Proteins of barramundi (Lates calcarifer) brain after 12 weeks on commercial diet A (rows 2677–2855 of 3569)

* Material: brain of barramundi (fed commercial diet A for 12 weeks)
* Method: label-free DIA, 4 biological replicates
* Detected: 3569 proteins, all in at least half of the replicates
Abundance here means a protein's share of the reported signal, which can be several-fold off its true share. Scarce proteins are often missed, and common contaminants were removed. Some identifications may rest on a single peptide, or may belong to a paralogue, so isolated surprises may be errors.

Ephexin-1 (Neuronal guanine nucleotide exchange factor) (NGEF): 10 ppm; Glutamate metabotropic receptor 7 (Metabotropic glutamate receptor 7 isoform X2) (GRM7): 10 ppm; NudC domain-containing protein 1 (NUDCD1): 10 ppm; Voltage-dependent L-type calcium channel subunit beta-1 (Calcium channel voltage-dependent subunit beta 1) (CACNB1): 10 ppm; Ankyrin repeat and sterile alpha motif domain containing 1B (ANKS1B): 10 ppm; Transcription factor BTF3 (BTF3): 10 ppm; Secretory carrier-associated membrane protein (Secretory carrier membrane protein) (SCAMP2): 10 ppm; HECT-type E3 ubiquitin transferase (EC 2.3.2.26) (NEDD4L): 10 ppm; cGMP-dependent protein kinase (EC 2.7.11.12) (LOC108891503): 10 ppm; Developmentally-regulated GTP-binding protein 1 (DRG1): 10 ppm; Long-chain specific acyl-CoA dehydrogenase, mitochondrial (EC 1.3.8.8) (ACADL): 10 ppm; U6 snRNA-associated Sm-like protein LSm8 (LSM8): 10 ppm; cAMP-dependent protein kinase (EC 2.7.11.11) (prkacbb): 10 ppm; GTPase activating Rap/RanGAP domain like 3 (GARNL3): 10 ppm; Dihydropteridine reductase (EC 1.5.1.34) (Quinoid dihydropteridine reductase) (QDPR): 10 ppm; Myosin heavy chain 7 (LOC108884480): 9.9 ppm; CASK interacting protein 1 (A0A4W6FXR4): 9.9 ppm; N-alpha-acetyltransferase 25, NatB auxiliary subunit (NAA25): 9.9 ppm; SAP domain-containing ribonucleoprotein isoform X2 (sarnp): 9.9 ppm; Proteasome subunit beta (PSMB2): 9.9 ppm; Calponin-homology (CH) domain-containing protein (A0A4W6C3J1): 9.9 ppm; Parvalbumin (pvalb8): 9.8 ppm; Synaptic vesicle glycoprotein 2Bb (A0A4W6F982): 9.8 ppm; RAB15, member RAS oncogene family (Ras-related protein Rab-15) (RAB15): 9.8 ppm; Atlastin GTPase 2 (ATL2): 9.8 ppm; Solute carrier family 8 member 4a (slc8a4a): 9.8 ppm.
Laminin, beta 1b (lamb1b): 9.8 ppm; Chloride intracellular channel protein (CLIC4): 9.8 ppm; Ribosomal protein S6 kinase (EC 2.7.11.1) (RPS6KA4): 9.8 ppm; Apolipoprotein M (A0A4W6FSI6): 9.8 ppm; EMAP like 4 (EML4): 9.8 ppm; Alpha-galactosidase (EC 3.2.1.-) (GLA): 9.7 ppm; Eukaryotic translation initiation factor 3 subunit J (eIF3j) (Eukaryotic translation initiation factor 3 subunit 1) (eIF-3-alpha) (eIF3 p35) (EIF3J): 9.7 ppm; FERM domain containing kindlin 3b (FERMT3): 9.7 ppm; Aly/REF export factor (alyref): 9.7 ppm; Rapunzel 5 (rpz5): 9.7 ppm; Serine and arginine rich splicing factor 11 (Serine/arginine-rich splicing factor 11 isoform X1) (SRSF11): 9.7 ppm; Glutathione S-transferase kappa (EC 2.5.1.18) (A0A4W6D9I5): 9.7 ppm; Matrix metallopeptidase 30 (mmp30): 9.7 ppm; L-serine ammonia-lyase (EC 4.3.1.17) (L-serine deaminase) (L-threonine dehydratase) (sdsl): 9.6 ppm; peptidylprolyl isomerase (EC 5.2.1.8) (FKBP9): 9.6 ppm; MAP7 domain containing 1b (LOC108884025): 9.6 ppm; Protein C10 (C12orf57): 9.6 ppm; Sorbitol dehydrogenase (Polyol dehydrogenase) (SORD): 9.5 ppm; Cullin 1a (Cullin-1) (CUL1): 9.5 ppm; N-terminal EF-hand calcium-binding protein 1 (NECAB1): 9.5 ppm; TSC22 domain family member 1 (A0A4W6DJ17): 9.5 ppm; Phosphatidylinositol-4,5-bisphosphate 4-phosphatase (EC 3.1.3.78) (PIP4P1): 9.5 ppm; ATP synthase peripheral stalk subunit F6 (A0A4W6E1T5): 9.5 ppm; Protein phosphatase 1 regulatory subunit 1A (Protein phosphatase inhibitor 1) (LOC108884859): 9.5 ppm; BTB/POZ domain-containing protein KCTD12b (Potassium channel tetramerisation domain containing 12b) (kctd12b): 9.5 ppm; DIX domain containing 1a (Dixin-A) (dixdc1a): 9.5 ppm.
Annexin (ANXA2): 9.5 ppm; 60S ribosomal protein L21 (RPL21): 9.4 ppm; 60S ribosomal protein L36 (RPL36): 9.4 ppm; Insulin like growth factor binding protein acid labile subunit (Insulin-like growth factor-binding protein complex acid labile subunit) (IGFALS): 9.4 ppm; J domain-containing protein (A0A4W6DXA4): 9.4 ppm; Heme-binding protein 1 (A0A4W6DLV2): 9.4 ppm; 60S ribosomal protein L7a (RPL7A): 9.4 ppm; L1 cell adhesion molecule, paralog a (A0A4W6EYG1): 9.4 ppm; Glycerol-3-phosphate dehydrogenase, mitochondrial (EC 1.1.5.3) (GPD2): 9.3 ppm; Methylmalonyl CoA epimerase (Methylmalonyl-CoA epimerase, mitochondrial) (MCEE): 9.3 ppm; Kinesin light chain (A0A4W6DAA8): 9.3 ppm; Ubiquitin carboxyl-terminal hydrolase (EC 3.4.19.12) (MINDY1): 9.3 ppm; Sec1 family domain containing 1 (Sec1 family domain-containing protein 1) (SCFD1): 9.3 ppm; Cell division control protein 42 homolog (EC 3.6.5.2) (cdc42l): 9.2 ppm; Argininosuccinate lyase (ASL): 9.2 ppm; Calcineurin B homologous protein 1 (Calcineurin-like EF-hand protein 1) (CHP1): 9.2 ppm; Calponin (CNN3): 9.2 ppm; Endophilin-B1 (LOC108874986): 9.2 ppm; GIT ArfGAP 1 (GIT1): 9.2 ppm; Phosphatase, orphan 2 (Pyridoxal phosphate phosphatase PHOSPHO2) (PHOSPHO2): 9.2 ppm; Adenine phosphoribosyltransferase (EC 2.4.2.7) (APRT): 9.2 ppm; Prominin 1a (Prominin-1-A isoform X6) (PROM1): 9.1 ppm; D-lactate dehydrogenase (cytochrome) (EC 1.1.2.4) (LDHD): 9.1 ppm; Cap binding complex dependent translation initiation factor (CTIF): 9.1 ppm; Protein farnesyltransferase subunit beta (FTase-beta) (EC 2.5.1.58) (FNTB): 9.1 ppm; Signal peptidase complex catalytic subunit SEC11 (EC 3.4.21.89) (SEC11A): 9.1 ppm.
Transcriptional adapter (TADA2A): 9.1 ppm; Cortactin binding protein 2 (A0A4W6BQ55): 9.1 ppm; non-specific serine/threonine protein kinase (EC 2.7.11.1) (pak2b): 9.1 ppm; Cullin 4A (CUL4A): 9.1 ppm; KASH domain-containing protein (A0A4W6EXW5): 9.1 ppm; KIF-binding protein (KIF1-binding protein) (KIFBP): 9.1 ppm; Dachsous cadherin-related 1b (A0A4W6FUB5): 9.1 ppm; ASPSCR1 tether for SLC2A4, UBX domain containing (Tether containing UBX domain for GLUT4) (aspscr1): 9 ppm; SURF1-like protein (SURF1): 9 ppm; PDS5 cohesin associated factor B (Sister chromatid cohesion protein PDS5 homolog B) (PDS5B): 9 ppm; ArfGAP with SH3 domain, ankyrin repeat and PH domain 1 (ASAP1): 9 ppm; Niban apoptosis regulator 1a (Protein Niban 1a) (niban1a): 9 ppm; Fatty acid amide hydrolase (LOC108877404): 9 ppm; Amphiphysin (A0A4W6CNP3): 8.9 ppm; Heat shock protein 75 kDa, mitochondrial (TNF receptor-associated protein 1) (TRAP1): 8.9 ppm; Ig-like domain-containing protein (A0A4W6CSV1): 8.9 ppm; Solute carrier family 35 member G2b (SLC35G2): 8.9 ppm; Engulfment and cell motility 2 (ELMO2): 8.9 ppm; Centrosomal protein 170Ab (A0A4W6C1E6): 8.9 ppm; Ras-related protein Rab-4 (RAB4A): 8.8 ppm; Proline-rich coiled-coil 1 (PRRC1): 8.8 ppm; Transporter (SLC6A9): 8.8 ppm; Ubiquitin-conjugating enzyme E2 L3 (Ubiquitin-conjugating enzyme E2L 3b) (LOC108898993): 8.8 ppm; Neuropilin (NRP1): 8.8 ppm; CCR4-NOT transcription complex, subunit 1 (CNOT1): 8.8 ppm; peptidyl-tRNA hydrolase (EC 3.1.1.29) (PTRHD1): 8.8 ppm.
deoxyribose-phosphate aldolase (EC 4.1.2.4) (2-deoxy-D-ribose 5-phosphate aldolase) (Phosphodeoxyriboaldolase) (DERA): 8.7 ppm; Protein SCAI isoform X1 (Suppressor of cancer cell invasion) (SCAI): 8.7 ppm; 5'-nucleotidase, cytosolic IB a (Cytosolic 5'-nucleotidase 1A) (LOC108873479): 8.7 ppm; Extended synaptotagmin 1 (ESYT1): 8.7 ppm; protein-tyrosine-phosphatase (EC 3.1.3.48) (PTPRG): 8.6 ppm; protein disulfide-isomerase (EC 5.3.4.1) (TXNDC5): 8.6 ppm; Costars family protein ABRACL (ABRA C-terminal-like protein) (ABRACL): 8.6 ppm; Erythrocyte membrane protein band 4.1 like 2 (EPB41L2): 8.6 ppm; Protein kinase domain-containing protein (A0A4W6F2Q6): 8.6 ppm; Protein 4.1 (Band 4.1) (Erythrocyte membrane protein band 4.1) (A0A4W6D021): 8.5 ppm; Potassium voltage-gated channel subfamily A regulatory beta subunit 3 (Voltage-gated potassium channel subunit beta-3) (KCNAB3): 8.5 ppm; Dedicator of cytokinesis 4b (DOCK4): 8.5 ppm; Ig-like domain-containing protein (A0A4W6G858): 8.5 ppm; Gamma-synuclein (A0A4W6EP54): 8.5 ppm; Protein-arginine deiminase (EC 3.5.3.15) (PADI1): 8.5 ppm; Protein-L-isoaspartate O-methyltransferase (EC 2.1.1.77) (A0A4W6FEI1): 8.5 ppm; PRKCA-binding protein (Protein interacting with C kinase 1) (Protein kinase C-alpha-binding protein) (PICK1): 8.5 ppm; General vesicular transport factor p115 (USO1): 8.4 ppm; Acyl-Coenzyme A binding domain containing 3 (ACBD3): 8.4 ppm; peptidylprolyl isomerase (EC 5.2.1.8) (PPID): 8.4 ppm; Small RNA binding exonuclease protection factor La (SSB): 8.4 ppm; Chloride intracellular channel protein (LOC108902558): 8.4 ppm; Phytanoyl-CoA dioxygenase domain-containing protein 1 (PHYHD1): 8.4 ppm; Translation initiation factor eIF2B subunit alpha (eIF2B GDP-GTP exchange factor subunit alpha) (EIF2B1): 8.4 ppm; Oxysterol-binding protein (OSBPL8): 8.3 ppm; Calponin (cnn2): 8.3 ppm.
Apoptotic chromatin condensation inducer in the nucleus (acin1a): 8.3 ppm; Plectin b (plecb): 8.3 ppm; Arf-GAP domain and FG repeat-containing protein 1a isoform X3 (ArfGAP with FG repeats 1a) (AGFG1): 8.3 ppm; Nucleoporin 205 (NUP205): 8.3 ppm; Protein kinase cAMP-dependent type II regulatory subunit beta (PRKAR2B): 8.2 ppm; Angio-associated, migratory cell protein (AAMP): 8.2 ppm; Patatin like phospholipase domain containing 6 (Patatin-like phospholipase domain-containing protein 6 isoform X4) (PNPLA6): 8.2 ppm; Glutamate receptor, metabotropic 8a (grm8a): 8.2 ppm; Teneurin transmembrane protein 1 (A0A4W6C375): 8.1 ppm; Choline/ethanolaminephosphotransferase 1 (EC 2.7.8.1) (EC 2.7.8.2) (EC 2.7.8.22) (1-alkenyl-2-acylglycerol choline phosphotransferase) (CEPT1): 8.1 ppm; Lymphocyte antigen 75 (LY75): 8.1 ppm; DnaJ homolog subfamily B member 11 (ER-associated DNAJ) (ER-associated Hsp40 co-chaperone) (Endoplasmic reticulum DNA J domain-containing protein 3) (DNAJB11): 8.1 ppm; Coatomer subunit zeta (COPZ1): 8.1 ppm; ADP-ribosylarginine hydrolase (ADPRH): 8.1 ppm; FUN14 domain-containing protein 2 (Hepatitis C virus core-binding protein 6) (A0A4W6ED35): 8.1 ppm; Coiled-coil-helix-coiled-coil-helix domain containing 6b (LOC108884027): 8.1 ppm; protein-tyrosine-phosphatase (EC 3.1.3.48) (A0A4W6BP75): 8.1 ppm; Cotranscriptional regulator FAM172A homolog (Family with sequence similarity 172 member A) (ARB2A): 8 ppm; Inactive C-alpha-formylglycine-generating enzyme 2 isoform X1 (Sulfatase modifying factor 2) (SUMF2): 8 ppm; Uncharacterized protein YwnB isoform X2 (LOC108877715): 8 ppm; Ectonucleotide pyrophosphatase/phosphodiesterase 1 (Ectonucleotide pyrophosphatase/phosphodiesterase family member 1) (enpp1): 8 ppm; Neurofibromin 1 (NF1): 8 ppm; Modulator of VRAC current 1 (MLC1): 8 ppm; Aminomethyltransferase (EC 2.1.2.10) (Glycine cleavage system T protein) (AMT): 8 ppm; Putative protein-lysine deacylase ABHD14B (Alpha/beta hydrolase domain-containing protein 14B) (ABHD14B): 8 ppm; Xenotropic and polytropic retrovirus receptor 1a (XPR1): 8 ppm.
Lysophosphatidylcholine acyltransferase 2 (LPCAT2): 8 ppm; 3-oxoacyl-[acyl-carrier-protein] reductase FabG (Zgc:101858) (zgc:101858): 8 ppm; Leucine zipper and CTNNBIP1 domain containing (LZIC): 7.9 ppm; SRC kinase signaling inhibitor 1 (SRCIN1): 7.9 ppm; Myosin, light chain 12, genome duplicate 1 (Myosin, light chain 12, genome duplicate 2) (myl12.1): 7.9 ppm; UV excision repair protein RAD23 (RAD23A): 7.9 ppm; FERM domain containing kindlin 2 (FERMT2): 7.9 ppm; Peroxiredoxin like 2B (Prostamide/prostaglandin F synthase) (prxl2b): 7.9 ppm; Mitochondrial calcium uptake family member 3 (MICU3): 7.9 ppm; Leucine zipper protein 1 (LUZP1): 7.9 ppm; Ephrin-B2a (EFNB2): 7.9 ppm; Phospholipid phosphatase related 3 (Phospholipid phosphatase-related protein type 3) (PLPPR3): 7.9 ppm; NADH-ubiquinone oxidoreductase chain 5 (EC 7.1.1.2) (ND5): 7.8 ppm; F-box protein 41 (fbxo41): 7.8 ppm; Procollagen-lysine, 2-oxoglutarate 5-dioxygenase 3 (A0A4W6BU77): 7.8 ppm; Amyloid-beta A4 protein (APP): 7.8 ppm; Regulator of G protein signaling 3a (RGS3): 7.8 ppm; rRNA 2'-O-methyltransferase fibrillarin (Histone-glutamine methyltransferase) (FBLL1): 7.8 ppm; Transporter (SLC6A15): 7.8 ppm; Splicing factor 3B subunit 1 (SF3B1): 7.8 ppm; Splicing factor proline/glutamine-rich (Splicing factor, proline- and glutamine-rich isoform X1) (SFPQ): 7.8 ppm; Selenoprotein J (A0A4W6CKU7): 7.7 ppm; PDZ domain-containing protein (A0A4W6CFF6): 7.7 ppm.